== Ubiquitin-conjugating enzyme E2 A (UBE2A), Homo sapiens [P49459] (entries 1 to 200 of 400) ==

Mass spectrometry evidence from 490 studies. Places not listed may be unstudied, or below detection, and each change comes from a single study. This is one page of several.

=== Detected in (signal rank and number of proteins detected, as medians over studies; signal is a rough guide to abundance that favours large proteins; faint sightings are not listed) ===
• blastocyst [no. 850 of 5800 (1 study)]
• AC16 cells [no. 930 of 6500 (2 studies, 900 to 950)]
• 2-cell embryo [no. 1100 of 6100 (1 study)]
• MDA-MB-415 cells [no. 1000 of 4000 (1 study)]
• microglia [no. 1400 of 7200 (1 study)]
• melanoma cells [no. 1500 of 7400 (1 study)]
• HEK293A cells [no. 1100 of 4400 (1 study)]
• A549-ACE2 cells (Homo sapiens with Severe acute respiratory syndrome-related coronavirus) [no. 1300 of 5700 (1 study)]
• lymphoma cell lines [no. 1800 of 9100 (1 study)]
• LX-2 cells [no. 1600 of 7300 (2 studies, 1100 to 2200)]
• OV81.2 cells [no. 1600 of 7200 (1 study)]
• SK-MEL-2 cells [no. 1600 of 6600 (1 study)]
• SNU-387 cells [no. 1600 of 6300 (2 studies, 1300 to 1800)]
• MFM223 and MDA-MB-231 cells [no. 1800 of 6900 (1 study)]
• Jurkat cells [no. 1700 of 6500 (11 studies, middle half 1400 to 3000)]
• T24 cells [no. 1700 of 6100 (2 studies, 770 to 2600)]
• stem cell-derived islets [no. 1500 of 4700 (1 study)]
• prostate cancer cells [no. 2200 of 9600 (1 study)]
• hESC-derived organoids [no. 1900 of 7200 (1 study)]
• Huh7 xenograft tumor (Homo sapiens with Mus musculus) [no. 1500 of 4400 (1 study)]
• NBL-S cells [no. 1500 of 3900 (1 study)]
• JHOC-5 cells [no. 1900 of 6900 (2 studies, 1400 to 2400)]
• HEK293 cells [no. 2000 of 6800 (31 studies, middle half 1600 to 3100)]
• NLF cells [no. 1500 of 3600 (1 study)]
• WPMY-1 cells [no. 1400 of 3100 (1 study)]
• U251 cells [no. 2000 of 6600 (2 studies, 1600 to 2500)]
• skin organoid epidermis [no. 2100 of 7100 (1 study)]
• cultured adipocytes [no. 2000 of 6000 (1 study)]
• Flp-In 293 cells [no. 2300 of 7700 (1 study)]
• H460 cells [no. 1800 of 4800 (2 studies)]
• HCC1937 cells [no. 1700 of 4100 (1 study)]
• germinal vesicle oocytes [no. 2100 of 6000 (1 study)]
• DLD-1 cells [no. 2400 of 7800 (4 studies, 1900 to 3100)]
• neural stem cells [no. 2500 of 8400 (2 studies, 1800 to 3100)]
• skin fibroblasts [no. 1900 of 5100 (4 studies, 1200 to 4400)]
• MNT-1 cells [no. 2100 of 5800 (2 studies, 1900 to 2300)]
• lung endothelial cells [no. 2500 of 8500 (1 study)]
• HEK293 Flp-In cells [no. 2500 of 8400 (1 study)]
• aortic endothelial cells [no. 2500 of 8600 (1 study)]
• A431 cells [no. 2200 of 6200 (2 studies, 2000 to 2300)]
• GAMG cells [no. 2400 of 7400 (1 study)]
• A549-ACE2 cells (Homo sapiens with Severe acute respiratory syndrome coronavirus 2) [no. 2000 of 5400 (2 studies, 1300 to 2800)]
• induced pluripotent stem cells [no. 2400 of 7800 (10 studies, middle half 2000 to 3700)]
• HEK293T cells [no. 2100 of 5600 (32 studies, middle half 1400 to 2900)]
• HT-1080 cells [no. 2300 of 6600 (4 studies, 1900 to 3700)]
• HAP1 cells [no. 2400 of 7100 (9 studies, middle half 2000 to 3100)]
• UM-UC-3 cells [no. 2000 of 5200 (1 study)]
• lung tumor [no. 2300 of 6800 (2 studies)]
• kidney endothelial cells [no. 2600 of 8500 (1 study)]
• Merkel cell carcinoma xenograft tumor (Homo sapiens with Mus musculus) [no. 2900 of 11000 (1 study)]
• DU145 cells [no. 2300 of 6200 (2 studies, 2200 to 2400)]
• A549-ACE2 cells [no. 2100 of 5400 (2 studies, 1400 to 2800)]
• cardiac endothelial cells [no. 2700 of 8400 (1 study)]
• SW480 cells [no. 2600 of 7900 (5 studies, 860 to 3600)]
• NT2-D1 cells [no. 2000 of 4800 (1 study)]
• NCI-H2030 cells [no. 2300 of 6200 (1 study)]
• AC16 cells (Homo sapiens with Severe acute respiratory syndrome coronavirus 2) [no. 1900 of 4400 (1 study)]
• PC-3 cells [no. 2400 of 6900 (7 studies, 1300 to 3200)]
• neural progenitor cells [no. 2600 of 7500 (2 studies, 1700 to 3400)]
• MM.1S cells [no. 2400 of 6400 (6 studies, 1900 to 5300)]
• brain endothelial cells [no. 2700 of 8500 (1 study)]
• Caki-1 cells [no. 1600 of 2800 (2 studies, 1400 to 1700)]
• LPS141 cells [no. 2400 of 6600 (1 study)]
• MIA PaCa-2 cells [no. 2500 of 6800 (5 studies, 1800 to 4100)]
• MO3.13 cells [no. 1700 of 3200 (1 study)]
• low-grade serous ovarian cancer cells [no. 1800 of 3400 (1 study)]
• iPSC-derived cardiomyocyte differentiation culture [no. 2000 of 4400 (1 study)]
• A2780 cells [no. 2700 of 7600 (2 studies, 2400 to 2900)]
• SQ20B cells [no. 1700 of 3200 (1 study)]
• 22Rv1 cells [no. 2400 of 6300 (4 studies, 1500 to 5100)]
• U-87 MG cells [no. 2700 of 7900 (2 studies, 2200 to 3300)]
• K562 cells [no. 2600 of 6900 (17 studies, middle half 1800 to 3300)]
• iPSC-derived cardiomyocytes [no. 2500 of 6400 (4 studies, 1400 to 3500)]
• 2102Ep cells [no. 1700 of 3200 (1 study)]
• cholangiocytes [no. 2700 of 7500 (1 study)]
• Hs 578T cells [no. 2300 of 5500 (1 study)]
• DKFZ-BT40 cells [no. 2300 of 5600 (1 study)]
• T cells [no. 2000 of 4200 (2 studies, 880 to 3200)]
• pancreatic stellate cells [no. 2000 of 4200 (1 study)]
• 293T cells (Homo sapiens with Severe acute respiratory syndrome coronavirus 2) [no. 2800 of 7600 (1 study)]
• THP-1 cells [no. 2400 of 5600 (6 studies, 360 to 3600)]
• rectal cancer [no. 2000 of 4000 (1 study)]
• HaCaT cells [no. 3000 of 9000 (2 studies, 2800 to 3200)]
• DKFZ-BT66 cells [no. 2400 of 5700 (1 study)]
• iPSC-derived midbrain dopaminergic neurons [no. 2700 of 6800 (2 studies, 2500 to 2800)]
• BT40 cells [no. 2200 of 4600 (1 study)]
• 293T cells [no. 2800 of 7600 (1 study)]
• A549 cells (Homo sapiens with Influenza A virus) [no. 2800 of 7300 (2 studies, 2100 to 3400)]
• prostate cancer organoids [no. 2700 of 7100 (1 study)]
• THP-1 macrophages [no. 2400 of 5500 (3 studies, 2400 to 3200)]
• Caco-2 cells [no. 2800 of 7400 (1 study)]
• coronary artery endothelial cells [no. 2200 of 4800 (2 studies, 1400 to 3100)]
• liver endothelial cells [no. 3000 of 8400 (1 study)]
• KM12 cells [no. 2700 of 6700 (1 study)]
• Ramos cells [no. 2500 of 5500 (4 studies, 1800 to 3600)]
• JSQ-3 cells [no. 1900 of 3300 (1 study)]
• MCF-7 cells [no. 2400 of 5200 (16 studies, middle half 2000 to 2900)]
• SUM159PT cells [no. 2400 of 5400 (2 studies, 1500 to 3400)]
• activated CD4+ T cells [no. 2000 of 3400 (1 study)]
• SUP-T1 cells [no. 1900 of 3100 (1 study)]
• blood outgrowth endothelial cells [no. 3100 of 8300 (1 study)]
• mobilized peripheral blood CD34+ cells [no. 3100 of 8300 (1 study)]
• Huh7 cells [no. 2900 of 7400 (8 studies, middle half 1700 to 3100)]
• AMO-1 cells [no. 2400 of 5300 (1 study)]
• kidney organoids [no. 2000 of 3500 (1 study)]
• U937 cells [no. 2500 of 5400 (4 studies, 1600 to 3500)]
• A549 cells (Homo sapiens with Influenza B virus) [no. 2500 of 5300 (1 study)]
• aortic smooth muscle cells [no. 2400 of 5300 (1 study)]
• T-REx-293 cells [no. 2800 of 7100 (2 studies, 2100 to 3600)]
• meibomian gland carcinoma cells [no. 2100 of 3800 (1 study)]
• MV4-11 cells [no. 2800 of 6700 (5 studies, 2100 to 4900)]
• Caco-2 cells (Homo sapiens with Severe acute respiratory syndrome coronavirus 2) [no. 2900 of 7400 (1 study)]
• fibroblasts [no. 2300 of 4700 (3 studies, 1600 to 2500)]
• OPM-2 cells [no. 3100 of 8100 (1 study)]
• CCRF-CEM cells [no. 2100 of 3600 (1 study)]
• BT-474 cells [no. 2700 of 6100 (3 studies, 1600 to 4700)]
• liver metastasis [no. 2900 of 7000 (1 study)]
• A549 cells (Homo sapiens with Severe acute respiratory syndrome coronavirus 2) [no. 2200 of 4100 (2 studies, 1300 to 3100)]
• Panc-1 cells [no. 2800 of 6600 (5 studies, 1400 to 3900)]
• BeWo b30 cells [no. 2200 of 4000 (1 study)]
• HFFF-TERT fibroblasts (Homo sapiens with human cytomegalovirus) [no. 2600 of 5800 (1 study)]
• MEG-01 cells [no. 3000 of 7400 (1 study)]
• HCT116 cells [no. 2700 of 6100 (18 studies, middle half 2000 to 3000)]
• H1975 cells [no. 1900 of 3000 (1 study)]
• Calu-3 cells [no. 3000 of 7400 (2 studies, 2500 to 3500)]
• RKO cells [no. 3000 of 7400 (1 study)]
• cortical organoids [no. 2800 of 6100 (1 study)]
• RPMI-8226 cells [no. 2800 of 6200 (2 studies, 2600 to 3000)]
• brain microvascular endothelial cells [no. 2900 of 6500 (2 studies, 2600 to 3100)]
• HUVEC [no. 3300 of 8500 (3 studies, 2900 to 3400)]
• keratinocytes [no. 2300 of 4200 (1 study)]
• SW1463 cells [no. 3300 of 8600 (1 study)]
• HUVEC-CS cells [no. 2800 of 5900 (1 study)]
• HBEC3-KT cells [no. 2400 of 4600 (1 study)]
• stem cell-derived cerebral organoids [no. 2700 of 5600 (1 study)]
• leukemic stem/progenitor cells [no. 3200 of 7800 (1 study)]
• A549 cells [no. 3000 of 6900 (17 studies, middle half 2300 to 3200)]
• UT-7 cells [no. 2800 of 5900 (1 study)]
• NT2 cells [no. 2900 of 6100 (2 studies, 1000 to 4900)]
• SW620 cells [no. 3100 of 6500 (3 studies, 1700 to 4000)]
• cardiac organoids [no. 3100 of 6600 (1 study)]
• PeTa cells [no. 2300 of 3700 (1 study)]
• A375 cells [no. 3000 of 6200 (9 studies, middle half 2400 to 3200)]
• A431/CCKBR cells [no. 2300 of 3500 (1 study)]
• SCC61 cells [no. 2200 of 3300 (1 study)]
• HT-29 cells [no. 3700 of 9100 (3 studies, 2700 to 4100)]
• A375R cells [no. 2900 of 5600 (1 study)]
• NCI-H23 cells [no. 2800 of 5400 (2 studies, 1500 to 4200)]
• PSN1 cells [no. 3600 of 8900 (1 study)]
• vertebra [no. 2900 of 5700 (1 study)]
• BT-20 cells [no. 3000 of 6000 (2 studies, 1400 to 4600)]
• LNCaP cells [no. 3100 of 6600 (3 studies, 2700 to 3800)]
• cancer-associated fibroblasts [no. 3200 of 6700 (2 studies, 2200 to 4100)]
• iPSC-derived myoblasts [no. 2900 of 5700 (1 study)]
• fibroblasts (Homo sapiens with human cytomegalovirus) [no. 3200 of 6600 (1 study)]
• BJ-5ta cells [no. 3100 of 6400 (1 study)]
• Huh7 cells (Homo sapiens with Severe acute respiratory syndrome coronavirus 2) [no. 3400 of 7600 (1 study)]
• umbilical vein endothelial cells [no. 3000 of 5900 (3 studies, 2600 to 3200)]
• gastric cancer cell lines [no. 3400 of 7500 (1 study)]
• HepG2 cells [no. 3400 of 7500 (10 studies, middle half 2300 to 3700)]
• OV231 cells [no. 3300 of 7200 (1 study)]
• OCI-AML5 cells [no. 3000 of 5900 (1 study)]
• 1321N1 cells [no. 4100 of 11000 (1 study)]
• pericytes (Homo sapiens with Human immunodeficiency virus 1 with Severe acute respiratory syndrome coronavirus 2) [no. 3200 of 6500 (1 study)]
• Mono-Mac-6 cells [no. 3100 of 6000 (1 study)]
• MDA-MB-231 cells [no. 2900 of 5100 (17 studies, middle half 1900 to 4000)]
• Calu-3 cells (Homo sapiens with Severe acute respiratory syndrome coronavirus 2) [no. 3500 of 7400 (3 studies, 2900 to 5100)]
• trophoblast stem cells [no. 2600 of 4400 (1 study)]
• colon cancer cells [no. 3100 of 6100 (1 study)]
• NCI-H660 cells [no. 3900 of 9500 (1 study)]
• pelvis [no. 3000 of 5400 (1 study)]
• T47D cells [no. 2800 of 4800 (3 studies, 2100 to 4500)]
• HK-2 cells (Homo sapiens with Severe acute respiratory syndrome coronavirus 2) [no. 2700 of 4300 (1 study)]
• RPE1 cells [no. 2700 of 4300 (2 studies, 1500 to 3900)]
• WM239A cells [no. 3400 of 7200 (1 study)]
• endothelial colony forming cells [no. 3700 of 8300 (1 study)]
• MDA-MB-468 cells [no. 4200 of 11000 (1 study)]
• RS4;11 cells [no. 3100 of 5800 (1 study)]
• iPSC-derived dopaminergic neurons [no. 3800 of 8800 (1 study)]
• RC-K8 cells [no. 3600 of 7800 (1 study)]
• organotypic epidermis [no. 3300 of 6700 (1 study)]
• hTERT RPE-1 cells [no. 3600 of 7800 (2 studies, 2800 to 4500)]
• bone marrow mesenchymal progenitor cells [no. 2400 of 3500 (1 study)]
• dental pulp stem cells [no. 2700 of 4400 (1 study)]
• NB4 cells [no. 3200 of 6000 (1 study)]
• SIG-M5 cells [no. 3200 of 5800 (1 study)]
• heart [no. 2700 of 4200 (1 study)]
• HSMM-C3 cells [no. 2700 of 4100 (1 study)]
• MOLM-13 cells [no. 3600 of 7600 (2 studies, 3300 to 4000)]
• H441 cells [no. 3700 of 7700 (2 studies, 3600 to 3800)]
• EGI-1 cells [no. 3200 of 5800 (1 study)]
• OVCAR-8 cells [no. 3400 of 6300 (2 studies, 2500 to 4200)]
• urothelial tumoroids [no. 2600 of 3800 (1 study)]
• peripheral blood mononuclear cells [no. 3300 of 6300 (1 study)]
• cerebral cortex [no. 3300 of 6100 (2 studies, 3000 to 3600)]
• PL-21 cells [no. 3200 of 5700 (1 study)]
• induced neurons [no. 3700 of 7600 (1 study)]
• MOLT-4 cells [no. 3300 of 6100 (1 study)]
• AsPC-1 cells [no. 2700 of 4000 (1 study)]
• LM3 cells [no. 3100 of 5300 (1 study)]